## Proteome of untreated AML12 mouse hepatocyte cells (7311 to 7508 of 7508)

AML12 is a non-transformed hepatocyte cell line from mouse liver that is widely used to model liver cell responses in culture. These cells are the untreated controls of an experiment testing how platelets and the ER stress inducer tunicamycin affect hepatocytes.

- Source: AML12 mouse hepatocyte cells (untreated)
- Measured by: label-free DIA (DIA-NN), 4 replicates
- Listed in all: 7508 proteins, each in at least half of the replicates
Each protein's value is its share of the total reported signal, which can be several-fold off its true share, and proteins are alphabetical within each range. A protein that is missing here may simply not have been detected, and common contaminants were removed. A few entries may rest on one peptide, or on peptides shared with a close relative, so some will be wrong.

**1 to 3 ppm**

| gene | name |
| --- | --- |
| Abca6 | ATP-binding cassette sub-family A member 6 |
| Abcd4 | Lysosomal cobalamin transporter ABCD4 |
| Abl1 | Tyrosine-protein kinase ABL1 |
| Acot3 | Acyl-coenzyme A thioesterase 3 |
| Acp5 | Tartrate-resistant acid phosphatase type 5 |
| Amotl2 | Angiomotin-like protein 2 |
| Ankrd13b | Ankyrin repeat domain-containing protein 13B |
| Arap3 | Arf-GAP with Rho-GAP domain, ANK repeat and PH domain-containing protein 3 |
| Asb3 | Ankyrin repeat and SOCS box protein 3 |
| Atf6 | Cyclic AMP-dependent transcription factor ATF-6 alpha |
| Atf6b | Cyclic AMP-dependent transcription factor ATF-6 beta |
| Bach1 | Transcription regulator protein BACH1 |
| Bbc3 | Bcl-2-binding component 3 |
| Bcam | Basal cell adhesion molecule |
| Bcl3 | B-cell lymphoma 3 protein homolog |
| Bex1 | Protein BEX1 |
| Bfar | Bifunctional apoptosis regulator |
| Bmi1 | Polycomb complex protein BMI-1 |
| Bora | Protein aurora borealis |
| Brms1l | Breast cancer metastasis-suppressor 1-like protein |
| Btbd9 | BTB/POZ domain-containing protein 9 |
| Cbx6 | Chromobox protein homolog 6 |
| Ccne1 | G1/S-specific cyclin-E1 |
| Cdr2 | Cerebellar degeneration-related protein 2 |
| Cdyl | Chromodomain Y-like protein |
| Celsr1 | Cadherin EGF LAG seven-pass G-type receptor 1 |
| Cenpk | Centromere protein K |
| Cep85 | Centrosomal protein of 85 kDa |
| Cep97 | Centrosomal protein of 97 kDa |
| Ces3a/Ces3b | Carboxylesterase 3A |
| Cnst | Consortin |
| Col14a1 | Collagen alpha-1(XIV) chain |
| Cop1 | E3 ubiquitin-protein ligase COP1 |
| Cox11 | Cytochrome c oxidase assembly protein COX11, mitochondrial |
| Cox18 | Cytochrome c oxidase assembly protein COX18, mitochondrial |
| Cox7a1 | Cytochrome c oxidase subunit 7A1, mitochondrial |
| Cptp | Ceramide-1-phosphate transfer protein |
| Cry2 | Cryptochrome-2 |
| Ctdsp2 | Carboxy-terminal domain RNA polymerase II polypeptide A small phosphatase 2 |
| Cyp1a2 | Cytochrome P450 1A2 |
| Cyp2j5/Cyp2j6 | Cytochrome P450 2J5 |
| Cysltr2 | Cysteinyl leukotriene receptor 2 |
| Dbn1 | Drebrin |
| Dcaf10 | DDB1- and CUL4-associated factor 10 |
| Def8 | Differentially expressed in FDCP 8 |
| Dlc1 | Rho GTPase-activating protein 7 |
| Dnaja4 | DnaJ homolog subfamily A member 4 |
| Dnajc30 | DnaJ homolog subfamily C member 30, mitochondrial |
| Dnal4 | Dynein axonemal light chain 4 |
| Dnase1l1 | Deoxyribonuclease-1-like 1 |
| Dusp14 | Dual specificity protein phosphatase 14 |
| Dusp28 | Dual specificity phosphatase 28 |
| Entpd5 | Ectonucleoside triphosphate diphosphohydrolase 5 |
| Etv3 | ETS translocation variant 3 |
| Exoc3l4 | Exocyst complex component 3-like protein 4 |
| Fam117b | Protein FAM117B |
| Fam193b | Protein FAM193B |
| Frmd6 | FERM domain-containing protein 6 |
| Gas2 | Growth arrest-specific protein 2 |
| Gcnt1 | Beta-1,3-galactosyl-O-glycosyl-glycoprotein beta-1,6-N-acetylglucosaminyltransferase |
| Gnptg | N-acetylglucosamine-1-phosphotransferase subunit gamma |
| Gpat3/Gpat4 | Glycerol-3-phosphate acyltransferase 3 |
| Gpc4/Gpc6 | Glypican-4 |
| Gtpbp2 | GTP-binding protein 2 |
| Helq | Helicase POLQ-like |
| Hfe | Hereditary hemochromatosis protein homolog |
| Hgd | Homogentisate 1,2-dioxygenase |
| Hlcs | Biotin--protein ligase |
| Hycc2 | Hyccin 2 |
| Idnk | Probable gluconokinase |
| Ifih1 | Interferon-induced helicase C domain-containing protein 1 |
| Ift88 | Intraflagellar transport protein 88 homolog |
| Iftap | Intraflagellar transport-associated protein |
| Irf9 | Interferon regulatory factor 9 |
| Katnbl1 | KATNB1-like protein 1 |
| Leprot | Leptin receptor gene-related protein |
| Lrmda | Leucine-rich melanocyte differentiation-associated protein |
| Lrrcc1 | Leucine-rich repeat and coiled-coil domain-containing protein 1 |
| Ltk/Mapk7 | Leukocyte tyrosine kinase receptor |
| Lyz1 | Lysozyme C-1 |
| Maf1 | Repressor of RNA polymerase III transcription MAF1 homolog |
| Mafk | Transcription factor MafK |
| Man2a2 | Alpha-mannosidase 2x |
| Manea | Glycoprotein endo-alpha-1,2-mannosidase |
| Mblac2 | Acyl-coenzyme A thioesterase MBLAC2 |
| Mbp | Myelin basic protein |
| Mcm10 | Protein MCM10 homolog |
| Mpnd | MPN domain-containing protein |
| Nagpa | N-acetylglucosamine-1-phosphodiester alpha-N-acetylglucosaminidase |
| Nt5m | 5'(3')-deoxyribonucleotidase, mitochondrial |
| Ophn1 | Oligophrenin-1 |
| Paip2 | Polyadenylate-binding protein-interacting protein 2 |
| Paqr7 | Membrane progestin receptor alpha |
| Pfn2 | Profilin-2 |
| Phf21a | PHD finger protein 21A |
| Pitpnm2 | Membrane-associated phosphatidylinositol transfer protein 2 |
| Pkp1 | Plakophilin-1 |
| Plekhj1 | Pleckstrin homology domain-containing family J member 1 |
| Pomgnt1 | Protein O-linked-mannose beta-1,2-N-acetylglucosaminyltransferase 1 |
| Ppcdc | Phosphopantothenoylcysteine decarboxylase |
| Ptpn3 | Tyrosine-protein phosphatase non-receptor type 3 |
| Ptprb | Receptor-type tyrosine-protein phosphatase beta |
| Pxmp4 | Peroxisomal membrane protein 4 |
| Rab30 | Ras-related protein Rab-30 |
| Rapgef5 | Rap guanine nucleotide exchange factor 5 |
| Rfx5 | DNA-binding protein Rfx5 |
| Rhbdf1 | Inactive rhomboid protein 1 |
| Ripor3 | RIPOR family member 3 |
| Rmi1 | RecQ-mediated genome instability protein 1 |
| Rpain | RPA-interacting protein |
| Rpgr | X-linked retinitis pigmentosa GTPase regulator |
| Rsbn1 | Lysine-specific demethylase 9 |
| Rtel1 | Regulator of telomere elongation helicase 1 |
| Rttn | Rotatin |
| S100a1 | Protein S100-A1 |
| Sel1l3 | Protein sel-1 homolog 3 |
| Selenom | Selenoprotein M |
| Sh3bp2 | SH3 domain-binding protein 2 |
| Shpk | Sedoheptulokinase |
| Slc19a1 | Reduced folate transporter |
| Slc25a19 | Mitochondrial thiamine pyrophosphate carrier |
| Slc25a46 | Mitochondrial outer membrane protein SLC25A46 |
| Slc2a9 | Solute carrier family 2, facilitated glucose transporter member 9 |
| Slc31a2 | Protein SLC31A2 |
| Slc50a1 | Sugar transporter SWEET1 |
| Slc66a3 | Solute carrier family 66 member 3 |
| Slc7a7 | Y+L amino acid transporter 1 |
| Snx19 | Sorting nexin-19 |
| Ssh2 | Protein phosphatase Slingshot homolog 2 |
| St3gal2 | CMP-N-acetylneuraminate-beta-galactosamide-alpha-2,3-sialyltransferase 2 |
| Stard13 | StAR-related lipid transfer protein 13 |
| Stx2 | Syntaxin-2 |
| Suco | SUN domain-containing ossification factor |
| Supt20h | Transcription factor SPT20 homolog |
| Syngr1 | Synaptogyrin-1 |
| Taf10 | Transcription initiation factor TFIID subunit 10 |
| Tanc2 | Protein TANC2 |
| TCAIM | T-cell activation inhibitor, mitochondrial |
| Tgfb1 | Transforming growth factor beta-1 proprotein |
| Tk2 | Thymidine kinase 2, mitochondrial |
| Tmed8 | Protein TMED8 |
| Tmem164 | Transmembrane protein 164 |
| Tmem184b | Transmembrane protein 184B |
| Tmem186 | Transmembrane protein 186 |
| Tmem260 | Protein O-mannosyl-transferase TMEM260 |
| Tmem87b | Transmembrane protein 87B |
| Tmub2 | Transmembrane and ubiquitin-like domain-containing protein 2 |
| Tnfaip2 | Tumor necrosis factor alpha-induced protein 2 |
| Tnn | Tenascin-N |
| Tnrc18 | Trinucleotide repeat-containing gene 18 protein |
| Tpgs1 | Tubulin polyglutamylase complex subunit 1 |
| Tram2 | Translocating chain-associated membrane protein 2 |
| Trim2 | Tripartite motif-containing protein 2 |
| Trit1 | tRNA dimethylallyltransferase |
| Ttc32 | Tetratricopeptide repeat protein 32 |
| Ttc8 | Tetratricopeptide repeat protein 8 |
| Tti2 | TELO2-interacting protein 2 |
| Txnip | Thioredoxin-interacting protein |
| Ufsp1 | Ufm1-specific protease 1 |
| Usp30 | Ubiquitin carboxyl-terminal hydrolase 30 |
| Wdsub1 | WD repeat, SAM and U-box domain-containing protein 1 |
| Yipf2 | Protein YIPF2 |
| Zbtb11 | Zinc finger and BTB domain-containing protein 11 |
| Zer1 | Protein zer-1 homolog |
| Zfyve26 | Zinc finger FYVE domain-containing protein 26 |
| Znf22 | Zinc finger protein 22 |
| Znf280d | Zinc finger protein 280D |
| Znf507 | Zinc finger protein 507 |

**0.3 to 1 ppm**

| gene name | description |
| --- | --- |
| Ankrd9 | Ankyrin repeat domain-containing protein 9 |
| Arhgap45 | Rho GTPase-activating protein 45 |
| Atg4d | Cysteine protease ATG4D |
| Cep135 | Centrosomal protein of 135 kDa |
| Ces2e/Ces2a | Pyrethroid hydrolase Ces2e |
| Cln3 | Battenin |
| Cnksr3 | Connector enhancer of kinase suppressor of ras 3 |
| Cpeb2 | Cytoplasmic polyadenylation element-binding protein 2 |
| Efcab7 | EF-hand calcium-binding domain-containing protein 7 |
| Elovl6 | Very long chain fatty acid elongase 6 |
| Enpp3 | Ectonucleotide pyrophosphatase/phosphodiesterase family member 3 |
| Fyn/Yes1 | Tyrosine-protein kinase Fyn |
| Gid4 | Glucose-induced degradation protein 4 homolog |
| Gpr180 | Integral membrane protein GPR180 |
| Hace1 | E3 ubiquitin-protein ligase HACE1 |
| Hps4 | BLOC-3 complex member HPS4 |
| Irs1 | Insulin receptor substrate 1 |
| Itpkc | Inositol-trisphosphate 3-kinase C |
| Nfkbie | NF-kappa-B inhibitor epsilon |
| Nhej1 | Non-homologous end-joining factor 1 |
| Nudt17 | m7GpppN-mRNA hydrolase NUDT17 |
| Nuggc | Nuclear GTPase SLIP-GC |
| Otud3 | OTU domain-containing protein 3 |
| Reep2 | Receptor expression-enhancing protein 2 |
| Rilpl1 | RILP-like protein 1 |
| Skp2 | S-phase kinase-associated protein 2 |
| Slc10a1 | Hepatic sodium/bile acid cotransporter |
| Snap25 | Synaptosomal-associated protein 25 |
| Zcchc7 | Zinc finger CCHC domain-containing protein 7 |

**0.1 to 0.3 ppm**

| gene name | protein name |
| --- | --- |
| Agtpbp1 | Cytosolic carboxypeptidase 1 |